**At4g25580, CAP160 protein in Arabidopsis thaliana**

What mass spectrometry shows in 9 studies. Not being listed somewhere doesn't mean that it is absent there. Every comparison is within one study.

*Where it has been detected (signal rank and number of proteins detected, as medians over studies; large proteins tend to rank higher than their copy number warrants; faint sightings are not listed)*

• seed; rank 240 of 1400 (3 studies, 160 to 760)
• dry seed; rank 390 of 2800 (1 study)
• seedling; rank 3000 of 4500 (2 studies, 2600 to 3400)

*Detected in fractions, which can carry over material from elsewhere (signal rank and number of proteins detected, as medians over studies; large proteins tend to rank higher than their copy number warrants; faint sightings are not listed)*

• seed, heat-stable proteome; rank 34 of 250 (1 study)
• germinating seed, heat-stable proteome; rank 76 of 490 (1 study)
• seed, polysomes; rank 340 of 5300 (1 study)
• seed, monosomes; rank 530 of 6300 (1 study)

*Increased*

• seeds of Arabidopsis thaliana accession Cvi-0 vs seeds of Arabidopsis thaliana accession Col-0; Cvi-0 vs Col-0, imbibed seeds, monosomal fraction: 40-fold (n=3)
• seeds of Arabidopsis thaliana accession Cvi-0 vs seeds of Arabidopsis thaliana accession Col-0; Cvi-0 vs Col-0, imbibed seeds, polysomal fraction: 39-fold (n=3)
• Arabidopsis thaliana Col-0 plants; carbon starvation vs control with carbon: 1.9-fold (n=4)
• Arabidopsis thaliana plants; carbon starvation vs control with carbon, in atg5 knockout: 8.4-fold (n=4)
• Arabidopsis thaliana plants; carbon starvation vs control with carbon, in atg7 knockout: 5.5-fold (n=4)
• Arabidopsis thaliana plants; carbon starvation vs control with carbon, in atg8 nine-gene mutant: 140-fold (n=4)

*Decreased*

• seeds of Arabidopsis thaliana Col-0; 26 h vs 6 h after imbibition: 3.2-fold (n=3)
• seeds of Arabidopsis thaliana Col-0; 48 h vs 26 h after imbibition: 7.8-fold (n=3)
• seeds of Arabidopsis thaliana Col-0; 72 h vs 48 h after imbibition: 5.2-fold (n=3)
• seeds of Arabidopsis thaliana accession Col-0; imbibed (48 h) vs after-ripened seeds, monosomal fraction: 15-fold (n=3)
• seeds of Arabidopsis thaliana accession Col-0; imbibed (48 h) vs freshly harvested seeds, polysomal fraction: 21-fold (n=3)
• whole seedlings of Arabidopsis thaliana Col-0 grown 3 days in the dark; 24 h white light vs 0 h (etiolated): 2.2-fold (n=3)
• whole seedlings of Arabidopsis thaliana Col-0 grown 3 days in the dark; 48 h white light vs 0 h (etiolated): 3.3-fold (n=3)
• whole seedlings of Arabidopsis thaliana Col-0 grown 3 days in the dark; 72 h white light vs 0 h (etiolated): 2.8-fold (n=3)
• whole seedlings of Arabidopsis thaliana Col-0 grown 3 days in the dark; 96 h white light vs 0 h (etiolated): 4-fold (n=3)